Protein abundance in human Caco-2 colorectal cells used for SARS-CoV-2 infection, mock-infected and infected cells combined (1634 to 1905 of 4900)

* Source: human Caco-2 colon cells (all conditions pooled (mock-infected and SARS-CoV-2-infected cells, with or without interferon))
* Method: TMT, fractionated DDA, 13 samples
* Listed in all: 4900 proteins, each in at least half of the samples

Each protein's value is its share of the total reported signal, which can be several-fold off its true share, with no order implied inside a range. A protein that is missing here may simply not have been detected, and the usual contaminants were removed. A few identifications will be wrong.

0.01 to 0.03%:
gene,protein_id,description
AAMP,Q13685,Angio-associated migratory cell protein
ABHD14B,Q96IU4,Putative protein-lysine deacylase ABHD14B
ABRACL,Q9P1F3,Costars family protein ABRACL
ACACA,Q13085,Acetyl-CoA carboxylase 1
ACOT9,Q9Y305,"Acyl-coenzyme A thioesterase 9, mitochondrial"
ACSS1,Q9NUB1,"Acetyl-coenzyme A synthetase 2-like, mitochondrial"
ACTR10,Q9NZ32,Actin-related protein 10
AGK,Q53H12,"Acylglycerol kinase, mitochondrial"
AKAP8L,Q9ULX6,A-kinase anchor protein 8-like
ALPG,P10696,"Alkaline phosphatase, germ cell type"
ANLN,Q9NQW6,Anillin
AP1G1,O43747,AP-1 complex subunit gamma-1
AP2M1,Q96CW1,AP-2 complex subunit mu
APPL1,Q9UKG1,DCC-interacting protein 13-alpha
APPL2,Q8NEU8,DCC-interacting protein 13-beta
ARFGEF2,Q9Y6D5,Brefeldin A-inhibited guanine nucleotide-exchange protein 2
ARHGAP17,Q68EM7,Rho GTPase-activating protein 17
ARHGAP35,Q9NRY4,Rho GTPase-activating protein 35
ARHGEF16,Q5VV41,Rho guanine nucleotide exchange factor 16
ARL8B/ARL8A,Q9NVJ2,ADP-ribosylation factor-like protein 8B
ARMC6,Q6NXE6,Armadillo repeat-containing protein 6
ASL,P04424,Argininosuccinate lyase
ASPSCR1,Q9BZE9,Tether containing UBX domain for GLUT4
ATP2B1,P20020,Plasma membrane calcium-transporting ATPase 1
ATP5F1E/ATP5F1EP2,P56381,"ATP synthase F(1) complex subunit epsilon, mitochondrial"
ATP5MG,O75964,"ATP synthase F(0) complex subunit g, mitochondrial"
ATP6V1F,Q16864,V-type proton ATPase subunit F
BAG3,O95817,BAG family molecular chaperone regulator 3
BAIAP2,Q9UQB8,BAR/IMD domain-containing adapter protein 2
BCAM,P50895,Basal cell adhesion molecule
BDH2,Q9BUT1,Dehydrogenase/reductase SDR family member 6
BLMH,Q13867,Bleomycin hydrolase
BOLA2,Q9H3K6,BolA-like protein 2
BRK1,Q8WUW1,Protein BRICK1
CA2,P00918,Carbonic anhydrase 2
CALCOCO2,Q13137,Calcium-binding and coiled-coil domain-containing protein 2
CARHSP1,Q9Y2V2,Calcium-regulated heat-stable protein 1
CARMIL1,Q5VZK9,F-actin-uncapping protein LRRC16A
CASP3,P42574,Caspase-3
CCDC12,Q8WUD4,Coiled-coil domain-containing protein 12
CCDC124,Q96CT7,Coiled-coil domain-containing protein 124
CCDC22,O60826,Coiled-coil domain-containing protein 22
CCDC47,Q96A33,PAT complex subunit CCDC47
CD2BP2,O95400,CD2 antigen cytoplasmic tail-binding protein 2
CDK11B/CDK11A,P21127,Cyclin-dependent kinase 11B
CDK5RAP3,Q96JB5,CDK5 regulatory subunit-associated protein 3
CDK6,Q00534,Cyclin-dependent kinase 6
CFL2,Q9Y281,Cofilin-2
CHMP2A,O43633,Charged multivesicular body protein 2a
CHTOP,Q9Y3Y2,Chromatin target of PRMT1 protein
CKMT1A,P12532,"Creatine kinase U-type, mitochondrial"
CLPP,Q16740,"ATP-dependent Clp protease proteolytic subunit, mitochondrial"
CLTB,P09497,Clathrin light chain B
CMAS,Q8NFW8,N-acylneuraminate cytidylyltransferase
COIL,P38432,Coilin
COPS5,Q92905,COP9 signalosome complex subunit 5
COPZ1,P61923,Coatomer subunit zeta-1
COX6C,P09669,Cytochrome c oxidase subunit 6C
CPSF2,Q9P2I0,Cleavage and polyadenylation specificity factor subunit 2
CPSF3,Q9UKF6,Cleavage and polyadenylation specificity factor subunit 3
CSRP2,Q16527,Cysteine and glycine-rich protein 2
CWF19L1,Q69YN2,CWF19-like protein 1
CYB5R3,P00387,NADH-cytochrome b5 reductase 3
CYCS,P99999,Cytochrome c
DBR1,Q9UK59,Lariat debranching enzyme
DCTN4,Q9UJW0,Dynactin subunit 4
DDX52,Q9Y2R4,Probable ATP-dependent RNA helicase DDX52
DDX54,Q8TDD1,ATP-dependent RNA helicase DDX54
DHFR,P00374,Dihydrofolate reductase
DHRS11,Q6UWP2,Dehydrogenase/reductase SDR family member 11
DHRS7,Q9Y394,Dehydrogenase/reductase SDR family member 7
DHX36,Q9H2U1,ATP-dependent DNA/RNA helicase DHX36
DLG1,Q12959,Disks large homolog 1
DNAJC11,Q9NVH1,DnaJ homolog subfamily C member 11
ECH1,Q13011,"Delta(3,5)-Delta(2,4)-dienoyl-CoA isomerase, mitochondrial"
ECI2,O75521,Enoyl-CoA delta isomerase 2
EDC3,Q96F86,Enhancer of mRNA-decapping protein 3
EEF1E1,O43324,Eukaryotic translation elongation factor 1 epsilon-1
EIF4G3,O43432,Eukaryotic translation initiation factor 4 gamma 3
EMC2,Q15006,ER membrane protein complex subunit 2
EMD,P50402,Emerin
ENAH,Q8N8S7,Protein enabled homolog
ENOPH1,Q9UHY7,Enolase-phosphatase E1
EPN1,Q9Y6I3,Epsin-1
EPS8L1,Q8TE68,Epidermal growth factor receptor kinase substrate 8-like protein 1
EXOSC1,Q9Y3B2,Exosome complex component CSL4
EXOSC7,Q15024,Exosome complex component RRP42
FAM50A,Q14320,Protein FAM50A
FAM98A,Q8NCA5,Protein FAM98A
FAU,P62861,Ubiquitin-like FUBI-ribosomal protein eS30 fusion protein
FHL2,Q14192,Four and a half LIM domains protein 2
FHOD1,Q9Y613,FH1/FH2 domain-containing protein 1
FKBP5,Q13451,Peptidyl-prolyl cis-trans isomerase FKBP5
GBA1,P04062,Lysosomal acid glucosylceramidase
GBF1,Q92538,Golgi-specific brefeldin A-resistance guanine nucleotide exchange factor 1
GCLC,P48506,Glutamate--cysteine ligase catalytic subunit
GID8,Q9NWU2,Glucose-induced degradation protein 8 homolog
GLRX5,Q86SX6,"Glutaredoxin-related protein 5, mitochondrial"
GLUL,P15104,Glutamine synthetase
GNB1,P62873,Guanine nucleotide-binding protein G(I)/G(S)/G(T) subunit beta-1
GOLIM4,O00461,Golgi integral membrane protein 4
GTF2F1,P35269,General transcription factor IIF subunit 1
GTF2F2,P13984,General transcription factor IIF subunit 2
H2AC6,Q93077,Histone H2A type 1-C
HDHD3,Q9BSH5,Haloacid dehalogenase-like hydrolase domain-containing protein 3
HEBP2,Q9Y5Z4,Heme-binding protein 2
HELLS,Q9NRZ9,Lymphoid-specific helicase
HK2,P52789,Hexokinase-2
HMMR,O75330,Hyaluronan mediated motility receptor
HNF4A,P41235,Hepatocyte nuclear factor 4-alpha
HOOK3,Q86VS8,Protein Hook homolog 3
HSPA2,P54652,Heat shock-related 70 kDa protein 2
IDH3B,O43837,"Isocitrate dehydrogenase [NAD] subunit beta, mitochondrial"
ILK,Q13418,Scaffold protein ILK
ILVBL,A1L0T0,2-hydroxyacyl-CoA lyase 2
IRF2BP1,Q8IU81,Interferon regulatory factor 2-binding protein 1
IRF2BP2,Q7Z5L9,Interferon regulatory factor 2-binding protein 2
IRGQ,Q8WZA9,Immunity-related GTPase family Q protein
ITGB4,P16144,Integrin beta-4
ITPR3,Q14573,"Inositol 1,4,5-trisphosphate-gated calcium channel ITPR3"
IWS1,Q96ST2,Protein IWS1 homolog
JPT1,Q9UK76,Jupiter microtubule associated homolog 1
KLC4,Q9NSK0,Kinesin light chain 4
KPNA4,O00629,Importin subunit alpha-3
KRAS,P01116,GTPase KRas
KRI1,Q8N9T8,Protein KRI1 homolog
LAMC2,Q13753,Laminin subunit gamma-2
LBR,Q14739,Delta(14)-sterol reductase LBR
LIMS1,P48059,LIM and senescent cell antigen-like-containing domain protein 1
LIN7C/LIN7A,Q9NUP9,Protein lin-7 homolog C
LLGL1,Q15334,Lethal(2) giant larvae protein homolog 1
LRRC1,Q9BTT6,Leucine-rich repeat-containing protein 1
LSS,P48449,Lanosterol synthase
LUC7L,Q9NQ29,Putative RNA-binding protein Luc7-like 1
MDN1,Q9NU22,Midasin
MFGE8,Q08431,Lactadherin
MIF,P14174,Macrophage migration inhibitory factor
MIX23,Q4VC31,Protein MIX23
MOCS3,O95396,Adenylyltransferase and sulfurtransferase MOCS3
MRPL1,Q9BYD6,Large ribosomal subunit protein uL1m
MRPL16,Q9NX20,Large ribosomal subunit protein uL16m
MRPL3,P09001,Large ribosomal subunit protein uL3m
MRPL47,Q9HD33,Large ribosomal subunit protein uL29m
MRPS25,P82663,Small ribosomal subunit protein mS25
MRPS5,P82675,Small ribosomal subunit protein uS5m
MTDH,Q86UE4,Protein LYRIC
MTHFD2,P13995,"Bifunctional methylenetetrahydrofolate dehydrogenase/cyclohydrolase, mitochondrial"
MYL3,P08590,Myosin light chain 3
NAGK,Q9UJ70,N-acetyl-D-glucosamine kinase
NAPG,Q99747,Gamma-soluble NSF attachment protein
NCOA5,Q9HCD5,Nuclear receptor coactivator 5
NCSTN,Q92542,Nicastrin
NDRG1,Q92597,Protein NDRG1
NDUFB6,O95139,NADH dehydrogenase [ubiquinone] 1 beta subcomplex subunit 6
NELFE,P18615,Negative elongation factor E
NOC2L,Q9Y3T9,Nucleolar complex protein 2 homolog
NOC3L,Q8WTT2,Nucleolar complex protein 3 homolog
NOP16,Q9Y3C1,Nucleolar protein 16
NTPCR,Q9BSD7,Cancer-related nucleoside-triphosphatase
NUCB2,P80303,Nucleobindin-2
NUDT4/NUDT4B/NUDT11/…,Q9NZJ9,Diphosphoinositol polyphosphate phosphohydrolase 2
NUP153,P49790,Nuclear pore complex protein Nup153
NUP35,Q8NFH5,Nucleoporin NUP35
NUP62,P37198,Nuclear pore glycoprotein p62
OARD1,Q9Y530,ADP-ribose glycohydrolase OARD1
OGT,O15294,UDP-N-acetylglucosamine--peptide N-acetylglucosaminyltransferase 110 kDa subunit
OPTN,Q96CV9,Optineurin
PALM,O75781,Paralemmin-1
PAPOLA,P51003,Poly(A) polymerase alpha
PARD6B,Q9BYG5,Partitioning defective 6 homolog beta
PATL1,Q86TB9,Protein PAT1 homolog 1
PAWR,Q96IZ0,PRKC apoptosis WT1 regulator protein
PBRM1,Q86U86,Protein polybromo-1
PCYT1A,P49585,Choline-phosphate cytidylyltransferase A
PDE12,Q6L8Q7,"2',5'-phosphodiesterase 12"
PDXK,O00764,Pyridoxal kinase
PEA15,Q15121,Astrocytic phosphoprotein PEA-15
PECR,Q9BY49,Peroxisomal trans-2-enoyl-CoA reductase
PEX19,P40855,Peroxisomal biogenesis factor 19
PFDN1,O60925,Prefoldin subunit 1
PFKL,P17858,"ATP-dependent 6-phosphofructokinase, liver type"
PHF5A,Q7RTV0,PHD finger-like domain-containing protein 5A
PIK3C2A,O00443,Phosphatidylinositol 4-phosphate 3-kinase C2 domain-containing subunit alpha
PIN1,Q13526,Peptidyl-prolyl cis-trans isomerase NIMA-interacting 1
PLRG1,O43660,Pleiotropic regulator 1
PMPCB,O75439,Mitochondrial-processing peptidase subunit beta
POLDIP3,Q9BY77,Polymerase delta-interacting protein 3
POLR1A,O95602,DNA-directed RNA polymerase I subunit RPA1
POP1,Q99575,Ribonucleases P/MRP protein subunit POP1
PPIH,O43447,Peptidyl-prolyl cis-trans isomerase H
PPIL1,Q9Y3C6,Peptidyl-prolyl cis-trans isomerase-like 1
PPIL4,Q8WUA2,Peptidyl-prolyl cis-trans isomerase-like 4
PPP1R10,Q96QC0,Serine/threonine-protein phosphatase 1 regulatory subunit 10
PPP1R2/PPP1R2B,P41236,Protein phosphatase inhibitor 2
PRRC1,Q96M27,Protein PRRC1
PSAT1,Q9Y617,Phosphoserine aminotransferase
PSMB2,P49721,Proteasome subunit beta type-2
PSMB6,P28072,Proteasome subunit beta type-6
PSMD12,O00232,26S proteasome non-ATPase regulatory subunit 12
PSME3IP1,Q9GZU8,PSME3-interacting protein
PTGR2,Q8N8N7,Prostaglandin reductase 2
PURA,Q00577,Transcriptional activator protein Pur-alpha
PUS7,Q96PZ0,Pseudouridylate synthase 7 homolog
QDPR,P09417,Dihydropteridine reductase
RAB2A/RAB2B,P61019,Ras-related protein Rab-2A
RAB3GAP2,Q9H2M9,Rab3 GTPase-activating protein non-catalytic subunit
RAD21,O60216,Double-strand-break repair protein rad21 homolog
RBM34,P42696,RNA-binding protein 34
REEP5,Q00765,Receptor expression-enhancing protein 5
RFC1,P35251,Replication factor C subunit 1
RFC4,P35249,Replication factor C subunit 4
RNASET2,O00584,Ribonuclease T2
RNF114,Q9Y508,E3 ubiquitin-protein ligase RNF114
RPE,Q96AT9,Ribulose-phosphate 3-epimerase
RPF2,Q9H7B2,Ribosome production factor 2 homolog
RPL35A,P18077,Large ribosomal subunit protein eL33
RPL36,Q9Y3U8,Large ribosomal subunit protein eL36
RPL36A,P83881,Large ribosomal subunit protein eL42
RPL7L1,Q6DKI1,Ribosomal protein uL30-like
RPS28,P62857,Small ribosomal subunit protein eS28
RRM2,P31350,Ribonucleoside-diphosphate reductase subunit M2
RRP12,Q5JTH9,RRP12-like protein
RRP15,Q9Y3B9,RRP15-like protein
RTF2,Q9BY42,Replication termination factor 2
S100A16,Q96FQ6,Protein S100-A16
S100A4,P26447,Protein S100-A4
SAMM50,Q9Y512,Sorting and assembly machinery component 50 homolog
SARS2,Q9NP81,"Serine--tRNA ligase, mitochondrial"
SCAF11,Q99590,Protein SCAF11
SCYL1,Q96KG9,N-terminal kinase-like protein
SEH1L,Q96EE3,Nucleoporin SEH1
SH3KBP1,Q96B97,SH3 domain-containing kinase-binding protein 1
SLC2A3/SLC2A14,P11169,"Solute carrier family 2, facilitated glucose transporter member 3"
SNX3,O60493,Sorting nexin-3
SREK1,Q8WXA9,Splicing regulatory glutamine/lysine-rich protein 1
SRPK1,Q96SB4,SRSF protein kinase 1
SRSF10,O75494,Serine/arginine-rich splicing factor 10
SSH3,Q8TE77,Protein phosphatase Slingshot homolog 3
SSU72,Q9NP77,RNA polymerase II subunit A C-terminal domain phosphatase SSU72
STT3A,P46977,Dolichyl-diphosphooligosaccharide--protein glycosyltransferase subunit STT3A
STX3,Q13277,Syntaxin-3
TAF15,Q92804,TATA-binding protein-associated factor 2N
TBCE,Q15813,Tubulin-specific chaperone E
THBS1,P07996,Thrombospondin-1
THUMPD3,Q9BV44,tRNA (guanine(6)-N(2))-methyltransferase THUMP3
TIPRL,O75663,TIP41-like protein
TJP2,Q9UDY2,Tight junction protein 2
TK1,P04183,"Thymidine kinase, cytosolic"
TMA7,Q9Y2S6,Translation machinery-associated protein 7
TMED9,Q9BVK6,Transmembrane emp24 domain-containing protein 9
TMEM263,Q8WUH6,Transmembrane protein 263
TMX1,Q9H3N1,Thioredoxin-related transmembrane protein 1
TOR1AIP1,Q5JTV8,Torsin-1A-interacting protein 1
TP53I3,Q53FA7,Quinone oxidoreductase PIG3
TPM1,H7BYY1,Tropomyosin 1
TRIM71,Q2Q1W2,E3 ubiquitin-protein ligase TRIM71
TRMT6,Q9UJA5,tRNA (adenine(58)-N(1))-methyltransferase non-catalytic subunit TRM6
TSG101,Q99816,Tumor susceptibility gene 101 protein
UBE2Z,Q9H832,Ubiquitin-conjugating enzyme E2 Z
UBE4A,Q14139,Ubiquitin conjugation factor E4 A
UBFD1,O14562,Ubiquitin domain-containing protein UBFD1
UBL4A,P11441,Ubiquitin-like protein 4A
UCHL5,Q9Y5K5,Ubiquitin carboxyl-terminal hydrolase isozyme L5
UNC45A,Q9H3U1,Protein unc-45 homolog A
VPS25,Q9BRG1,Vacuolar protein-sorting-associated protein 25
WASF2,Q9Y6W5,Actin-binding protein WASF2
WDR43,Q15061,WD repeat-containing protein 43
YLPM1,P49750,YLP motif-containing protein 1
YME1L1,Q96TA2,ATP-dependent zinc metalloprotease YME1L1
ZC3H14,Q6PJT7,Zinc finger CCCH domain-containing protein 14
ZC3H4,Q9UPT8,Zinc finger CCCH domain-containing protein 4
ZNF512,Q96ME7,Zinc finger protein 512